Proteome of leptotene spermatocytes from mouse testis (1 to 232 of 6982)

Leptotene is the first substage of meiotic prophase I. At this stage chromosomes begin to condense and programmed DNA double-strand breaks start homologous recombination. Spermatocytes at this stage were isolated from mouse testis and their proteins were measured by label-free mass spectrometry after high-pH fractionation.

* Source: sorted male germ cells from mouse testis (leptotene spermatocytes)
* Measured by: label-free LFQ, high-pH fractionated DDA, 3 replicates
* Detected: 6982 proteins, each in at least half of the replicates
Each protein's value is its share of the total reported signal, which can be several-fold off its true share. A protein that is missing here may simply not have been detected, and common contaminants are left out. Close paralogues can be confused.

1. H4c1 – Histone H4	19000 ppm
2. Hsp90ab1 – Heat shock protein HSP 90-beta	13000 ppm
3. Tuba3a – Tubulin alpha-3 chain	10000 ppm
4. H3-3a/H3-5 – Histone H3.3	9400 ppm
5. Eef1a1 – Elongation factor 1-alpha 1	9400 ppm
6. H1-2 – Histone H1.2	8700 ppm
7. H1-1 – Histone H1.1	7800 ppm
8. Actg1 – Actin, cytoplasmic 2	7800 ppm
9. Hspa5 – Endoplasmic reticulum chaperone BiP	7500 ppm
10. Hspa8 – Heat shock cognate 71 kDa protein	7400 ppm
11. Hnrnpa2b1 – Heterogeneous nuclear ribonucleoproteins A2/B1	7300 ppm
12. H2bc7/H2bc12/Hist1h2bp/… – Histone H2B type 1-F/J/L	6500 ppm
13. Ncl – Nucleolin	6500 ppm
14. Tubb4b – Tubulin beta-4B chain	5900 ppm
15. Hist1h2af/H2ac12/H2ac25/… – Histone H2A type 1-F	5700 ppm
16. Vcp – Transitional endoplasmic reticulum ATPase	5600 ppm
17. Hsp90aa1 – Heat shock protein HSP 90-alpha	5400 ppm
18. Pdia3 – Protein disulfide-isomerase A3	4800 ppm
19. Prdx1 – Peroxiredoxin-1	4500 ppm
20. Eef2 – Elongation factor 2	4500 ppm
21. Atp5f1b – ATP synthase F(1) complex catalytic subunit beta, mitochondrial	4200 ppm
22. Hsp90b1 – Endoplasmin	4200 ppm
23. Hmgb1 – High mobility group protein B1	4200 ppm
24. Gapdh – Glyceraldehyde-3-phosphate dehydrogenase	4000 ppm
25. Atp5f1a – ATP synthase F(1) complex subunit alpha, mitochondrial	3800 ppm
26. Cct2 – T-complex protein 1 subunit beta	3800 ppm
27. Hmgb2 – High mobility group protein B2	3700 ppm
28. Ppia – Peptidyl-prolyl cis-trans isomerase A	3500 ppm
29. Cct4 – T-complex protein 1 subunit delta	3500 ppm
30. Hspd1 – 60 kDa heat shock protein, mitochondrial	3500 ppm
31. Rps27a – Ubiquitin-ribosomal protein eS31 fusion protein	3300 ppm
32. Ywhae – 14-3-3 protein epsilon	3300 ppm
33. Cltc – Clathrin heavy chain 1	3200 ppm
34. H2ax – Histone H2AX	3100 ppm
35. Sod1 – Superoxide dismutase [Cu-Zn]	3100 ppm
36. Dync1h1 – Cytoplasmic dynein 1 heavy chain 1	3100 ppm
37. P4hb – Protein disulfide-isomerase	3000 ppm
38. Npm1 – Nucleophosmin	3000 ppm
39. Cct8 – T-complex protein 1 subunit theta	3000 ppm
40. Cct6a – T-complex protein 1 subunit zeta	3000 ppm
41. Eif4a1 – Eukaryotic initiation factor 4A-I	2900 ppm
42. Hnrnpm – Heterogeneous nuclear ribonucleoprotein M	2900 ppm
43. Nasp – Nuclear autoantigenic sperm protein	2800 ppm
44. Cct3 – T-complex protein 1 subunit gamma	2800 ppm
45. Mdh2 – Malate dehydrogenase, mitochondrial	2800 ppm
46. Nme1 – Nucleoside diphosphate kinase A	2700 ppm
47. Uba1y – Ubiquitin-like modifier-activating enzyme 1 Y	2600 ppm
48. Cct5 – T-complex protein 1 subunit epsilon	2600 ppm
49. Ddx5 – Probable ATP-dependent RNA helicase DDX5	2600 ppm
50. Eef1g – Elongation factor 1-gamma	2600 ppm
51. Eprs1 – Bifunctional glutamate/proline--tRNA ligase	2500 ppm
52. Hnrnpu – Heterogeneous nuclear ribonucleoprotein U	2500 ppm
53. Sfpq – Splicing factor, proline- and glutamine-rich	2500 ppm
54. Ran – GTP-binding nuclear protein Ran	2500 ppm
55. Top2a – DNA topoisomerase 2-alpha	2400 ppm
56. Stip1 – Stress-induced-phosphoprotein 1	2400 ppm
57. Calr – Calreticulin	2400 ppm
58. Cct7 – T-complex protein 1 subunit eta	2300 ppm
59. Hspa2 – Heat shock-related 70 kDa protein 2	2300 ppm
60. Ywhaz – 14-3-3 protein zeta/delta	2300 ppm
61. Uchl1 – Ubiquitin carboxyl-terminal hydrolase isozyme L1	2300 ppm
62. Hyou1 – Hypoxia up-regulated protein 1	2300 ppm
63. Fasn – Fatty acid synthase	2200 ppm
64. Mcm3 – DNA replication licensing factor MCM3	2100 ppm
65. Dhx9 – ATP-dependent RNA helicase A	2100 ppm
66. Hnrnpa1 – Heterogeneous nuclear ribonucleoprotein A1	2100 ppm
67. Tcp1 – T-complex protein 1 subunit alpha	2100 ppm
68. Hnrnph1 – Heterogeneous nuclear ribonucleoprotein H	2000 ppm
69. Uba1 – Ubiquitin-like modifier-activating enzyme 1	2000 ppm
70. Cfl1 – Cofilin-1	2000 ppm
71. Rpn1 – Dolichyl-diphosphooligosaccharide--protein glycosyltransferase subunit 1	2000 ppm
72. Prpf8 – Pre-mRNA-processing-splicing factor 8	2000 ppm
73. Hnrnpk – Heterogeneous nuclear ribonucleoprotein K	2000 ppm
74. Pdia4 – Protein disulfide-isomerase A4	1900 ppm
75. Mcm5 – DNA replication licensing factor MCM5	1900 ppm
76. Hspa4 – Heat shock 70 kDa protein 4	1900 ppm
77. Aco2 – Aconitate hydratase, mitochondrial	1900 ppm
78. Afg2a – ATPase family gene 2 protein homolog A	1800 ppm
79. Rps3a – Small ribosomal subunit protein eS1	1800 ppm
80. Hnrnpa3 – Heterogeneous nuclear ribonucleoprotein A3	1800 ppm
81. Eef1d – Elongation factor 1-delta	1700 ppm
82. Slc25a31 – ADP/ATP translocase 4	1700 ppm
83. Actc1 – Actin, alpha cardiac muscle 1	1700 ppm
84. Calm3/Calm2/Calm1 – Calmodulin-3	1700 ppm
85. Parp1 – Poly [ADP-ribose] polymerase 1	1700 ppm
86. Cad – Multifunctional protein CAD	1600 ppm
87. Matr3 – Matrin-3	1600 ppm
88. Ssb – Lupus La protein homolog	1600 ppm
89. Vars1 – Valine--tRNA ligase	1600 ppm
90. Thop1 – Thimet oligopeptidase	1600 ppm
91. Pebp1 – Phosphatidylethanolamine-binding protein 1	1600 ppm
92. Rpsa – Small ribosomal subunit protein uS2	1600 ppm
93. Snrnp200 – U5 small nuclear ribonucleoprotein 200 kDa helicase	1600 ppm
94. Taldo1 – Transaldolase	1600 ppm
95. Ddb1 – DNA damage-binding protein 1	1600 ppm
96. Tpr – Nucleoprotein TPR	1600 ppm
97. Ppa1 – Inorganic pyrophosphatase	1500 ppm
98. Cs – Citrate synthase, mitochondrial	1500 ppm
99. H2bu2/H2bc26/H2bc21 – H2B.U histone 2	1500 ppm
100. Hspe1 – 10 kDa heat shock protein, mitochondrial	1500 ppm
101. Gpi – Glucose-6-phosphate isomerase	1500 ppm
102. Acly – ATP-citrate synthase	1500 ppm
103. Pdia6 – Protein disulfide-isomerase A6	1500 ppm
104. Hnrnpl – Heterogeneous nuclear ribonucleoprotein L	1500 ppm
105. Syncrip – Heterogeneous nuclear ribonucleoprotein Q	1500 ppm
106. Rack1 – Small ribosomal subunit protein RACK1	1500 ppm
107. Hspa9 – Stress-70 protein, mitochondrial	1500 ppm
108. Rbbp4 – Histone-binding protein RBBP4	1400 ppm
109. Cse1l – Exportin-2	1400 ppm
110. Cacybp – Calcyclin-binding protein	1400 ppm
111. Ilf3 – Interleukin enhancer-binding factor 3	1400 ppm
112. Crabp1 – Cellular retinoic acid-binding protein 1	1400 ppm
113. Rpl10a – Large ribosomal subunit protein uL1	1400 ppm
114. Eif5a – Eukaryotic translation initiation factor 5A-1	1400 ppm
115. Sptan1 – Spectrin alpha chain, non-erythrocytic 1	1400 ppm
116. Eno1 – Alpha-enolase	1400 ppm
117. Fus – RNA-binding protein FUS	1400 ppm
118. Prpf19 – Pre-mRNA-processing factor 19	1400 ppm
119. Numa1 – Nuclear mitotic apparatus protein 1	1400 ppm
120. Ahcy – Adenosylhomocysteinase	1300 ppm
121. Huwe1 – E3 ubiquitin-protein ligase HUWE1	1300 ppm
122. Mcm2 – DNA replication licensing factor MCM2	1300 ppm
123. Fubp1 – Far upstream element-binding protein 1	1300 ppm
124. Pcna – Proliferating cell nuclear antigen	1300 ppm
125. Dars1 – Aspartate--tRNA ligase, cytoplasmic	1300 ppm
126. Mcm7 – DNA replication licensing factor MCM7	1300 ppm
127. Pabpc1 – Polyadenylate-binding protein 1	1300 ppm
128. Prdx4 – Peroxiredoxin-4	1300 ppm
129. Hadha – Trifunctional enzyme subunit alpha, mitochondrial	1300 ppm
130. Mcm4 – DNA replication licensing factor MCM4	1200 ppm
131. Psmd2 – 26S proteasome non-ATPase regulatory subunit 2	1200 ppm
132. Rps3 – Small ribosomal subunit protein uS3	1200 ppm
133. Mcm6 – DNA replication licensing factor MCM6	1200 ppm
134. Hnrnpc – Heterogeneous nuclear ribonucleoproteins C1/C2	1200 ppm
135. Rpl4 – Large ribosomal subunit protein uL4	1200 ppm
136. Nmt2 – Glycylpeptide N-tetradecanoyltransferase 2	1200 ppm
137. Hnrnpd – Heterogeneous nuclear ribonucleoprotein D0	1200 ppm
138. Rplp2 – Large ribosomal subunit protein P2	1200 ppm
139. Uba6 – Ubiquitin-like modifier-activating enzyme 6	1200 ppm
140. Lig1 – DNA ligase 1	1200 ppm
141. Serbp1 – SERPINE1 mRNA-binding protein 1	1200 ppm
142. Sf3b1 – Splicing factor 3B subunit 1	1200 ppm
143. Ctps1 – CTP synthase 1	1200 ppm
144. Trim28 – Transcription intermediary factor 1-beta	1200 ppm
145. Rps9 – Small ribosomal subunit protein uS4	1200 ppm
146. Cirbp – Cold-inducible RNA-binding protein	1200 ppm
147. Lmnb1 – Lamin-B1	1100 ppm
148. Rps4x – Small ribosomal subunit protein eS4	1100 ppm
149. Rpl7a – Large ribosomal subunit protein eL8	1100 ppm
150. Nudc – Nuclear migration protein nudC	1100 ppm
151. Usp7 – Ubiquitin carboxyl-terminal hydrolase 7	1100 ppm
152. Gars1 – Glycine--tRNA ligase	1100 ppm
153. Pspc1 – Paraspeckle component 1	1100 ppm
154. Immt – MICOS complex subunit Mic60	1100 ppm
155. Xpo1 – Exportin-1	1100 ppm
156. Tpp2 – Tripeptidyl-peptidase 2	1100 ppm
157. Rplp0 – Large ribosomal subunit protein uL10	1100 ppm
158. Eif4a3 – Eukaryotic initiation factor 4A-III	1100 ppm
159. Fkbp4 – Peptidyl-prolyl cis-trans isomerase FKBP4	1100 ppm
160. Sdha – Succinate dehydrogenase [ubiquinone] flavoprotein subunit, mitochondrial	1100 ppm
161. Rps19 – Small ribosomal subunit protein eS19	1000 ppm
162. Psmc2 – 26S proteasome regulatory subunit 7	1000 ppm
163. Hnrnpab – Heterogeneous nuclear ribonucleoprotein A/B	1000 ppm
164. Kpnb1 – Importin subunit beta-1	1000 ppm
165. Mars1 – Methionine--tRNA ligase, cytoplasmic	1000 ppm
166. Rps2 – Small ribosomal subunit protein uS5	1000 ppm
167. Fn1 – Fibronectin	1000 ppm
168. Uqcrc1 – Cytochrome b-c1 complex subunit 1, mitochondrial	1000 ppm
169. Impdh2 – Inosine-5'-monophosphate dehydrogenase 2	1000 ppm
170. Rcc2 – Protein RCC2	1000 ppm
171. Fkbp3 – Peptidyl-prolyl cis-trans isomerase FKBP3	1000 ppm
172. Cand1 – Cullin-associated NEDD8-dissociated protein 1	1000 ppm
173. Smarca5 – SWI/SNF-related matrix-associated actin-dependent regulator of chromatin subfamily A member 5	1000 ppm
174. Hint1 – Adenosine 5'-monophosphoramidase HINT1	1000 ppm
175. Hells – Lymphocyte-specific helicase	990 ppm
176. Dbi – Acyl-CoA-binding protein	990 ppm
177. Ddx17 – Probable ATP-dependent RNA helicase DDX17	980 ppm
178. Ddx1 – ATP-dependent RNA helicase DDX1	970 ppm
179. Pfn1 – Profilin-1	970 ppm
180. Atic – Bifunctional purine biosynthesis protein ATIC	970 ppm
181. Pgm1 – Phosphoglucomutase-1	970 ppm
182. Park7 – Parkinson disease protein 7 homolog	970 ppm
183. Snd1 – Staphylococcal nuclease domain-containing protein 1	970 ppm
184. Nap1l1 – Nucleosome assembly protein 1-like 1	970 ppm
185. Smc4 – Structural maintenance of chromosomes protein 4	960 ppm
186. Ddx39b – Spliceosome RNA helicase Ddx39b	960 ppm
187. Ube2n – Ubiquitin-conjugating enzyme E2 N	960 ppm
188. Ckap5 – Cytoskeleton-associated protein 5	950 ppm
189. Uba2 – SUMO-activating enzyme subunit 2	950 ppm
190. Uqcrc2 – Cytochrome b-c1 complex subunit 2, mitochondrial	950 ppm
191. Smc3 – Structural maintenance of chromosomes protein 3	940 ppm
192. Snrpd2 – Small nuclear ribonucleoprotein Sm D2	940 ppm
193. Smchd1 – Structural maintenance of chromosomes flexible hinge domain-containing protein 1	940 ppm
194. Rpl6 – Large ribosomal subunit protein eL6	930 ppm
195. Rpl5 – Large ribosomal subunit protein uL18	930 ppm
196. Rpl23a – Large ribosomal subunit protein uL23	930 ppm
197. Prep – Prolyl endopeptidase	930 ppm
198. Fh – Fumarate hydratase, mitochondrial	930 ppm
199. Msh2 – DNA mismatch repair protein Msh2	930 ppm
200. Slc25a3 – Solute carrier family 25 member 3	920 ppm
201. Iars1 – Isoleucine--tRNA ligase, cytoplasmic	920 ppm
202. Srsf7 – Serine/arginine-rich splicing factor 7	920 ppm
203. Psip1 – PC4 and SFRS1-interacting protein	920 ppm
204. Rpl7 – Large ribosomal subunit protein uL30	920 ppm
205. Eftud2 – 116 kDa U5 small nuclear ribonucleoprotein component	920 ppm
206. Akr1b1 – Aldo-keto reductase family 1 member B1	920 ppm
207. Ilf2 – Interleukin enhancer-binding factor 2	920 ppm
208. Tufm – Elongation factor Tu, mitochondrial	910 ppm
209. Rps13 – Small ribosomal subunit protein uS15	910 ppm
210. Ssrp1 – FACT complex subunit SSRP1	900 ppm
211. Qars1 – Glutamine--tRNA ligase	900 ppm
212. Wdr1 – WD repeat-containing protein 1	900 ppm
213. Khdrbs1 – KH domain-containing, RNA-binding, signal transduction-associated protein 1	890 ppm
214. Eif5b – Eukaryotic translation initiation factor 5B	890 ppm
215. H3c2/H3c1 – Histone H3.2	890 ppm
216. Rrm1 – Ribonucleoside-diphosphate reductase large subunit	890 ppm
217. Ranbp2 – E3 SUMO-protein ligase RanBP2	890 ppm
218. Ppib – Peptidyl-prolyl cis-trans isomerase B	890 ppm
219. Rars1 – Arginine--tRNA ligase, cytoplasmic	880 ppm
220. Khsrp – Far upstream element-binding protein 2	880 ppm
221. Psma3 – Proteasome subunit alpha type-3	880 ppm
222. Pkm – Pyruvate kinase PKM	880 ppm
223. Alyref – THO complex subunit 4	880 ppm
224. Hadhb – Trifunctional enzyme subunit beta, mitochondrial	880 ppm
225. Pdcd6ip – Programmed cell death 6-interacting protein	870 ppm
226. Eea1 – Early endosome antigen 1	870 ppm
227. Ganab – Neutral alpha-glucosidase AB	860 ppm
228. Sae1 – SUMO-activating enzyme subunit 1	860 ppm
229. Rpl3 – Large ribosomal subunit protein uL3	860 ppm
230. Psma2 – Proteasome subunit alpha type-2	850 ppm
231. Acadvl – Very long-chain specific acyl-CoA dehydrogenase, mitochondrial	850 ppm
232. Pgam1 – Phosphoglycerate mutase 1	850 ppm

Histones rank very high here: H4, H3.3, several linker H1 variants and the DNA-damage variant H2AX. The Y-linked ubiquitin-activating enzyme UBA1Y and the histone chaperone NASP also rank highly, both typical of male germ cells.